Title: Metabolites identified in small intestine of chow-fed mice gavaged with labeled amino acid–conjugated cholic acids

Chow-fed mice were gavaged with one of three isotopically labeled bile acids, in which cholic acid is conjugated to leucine, phenylalanine or tyrosine. Gut microbes produce these conjugates, which differ from the taurine and glycine conjugates made by the host. Small intestine tissue was analysed by untargeted LC-MS/MS, with compounds named by matching fragment spectra to libraries.

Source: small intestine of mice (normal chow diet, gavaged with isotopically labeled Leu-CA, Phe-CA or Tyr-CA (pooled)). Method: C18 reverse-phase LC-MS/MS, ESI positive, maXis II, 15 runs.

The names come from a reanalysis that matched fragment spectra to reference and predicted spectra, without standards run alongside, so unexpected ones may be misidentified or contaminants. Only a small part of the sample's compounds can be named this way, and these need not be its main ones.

Tryptophan: identified in 15 of 15 runs
Tyrosine: identified in 15 of 15 runs
N6-Succinyladenosine: identified in 11 of 15 runs
Glu-Tyr: identified in 8 of 15 runs
Uric acid: identified in 8 of 15 runs
Histidine: identified in 7 of 15 runs
Phenylalanine: identified in 4 of 15 runs
Taurohyocholic acid: identified in 3 of 15 runs
Arginine: identified in 2 of 15 runs
Cholic acid: identified in 2 of 15 runs

As well as amino acids, the identified compounds include cholic acid and a taurine-conjugated bile acid matched as taurohyocholic acid (isomers such as taurocholic acid are hard to tell apart by spectral matching), which fits the small intestine as the main site of bile acid transit. A dipeptide (Glu-Tyr) and purine metabolites such as uric acid and N6-succinyladenosine were also matched.